# Interferon regulatory factor 6 (irf6) in Danio rerio

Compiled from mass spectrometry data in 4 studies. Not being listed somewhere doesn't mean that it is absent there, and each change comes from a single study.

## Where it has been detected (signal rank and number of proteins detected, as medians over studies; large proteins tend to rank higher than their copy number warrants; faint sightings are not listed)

* sperm | rank 1100 of 4700 (1 study)
* liver | rank 2500 of 5200 (1 study)
* larval trunk | rank 3100 of 6800 (1 study)
* embryo | rank 2400 of 3800 (1 study)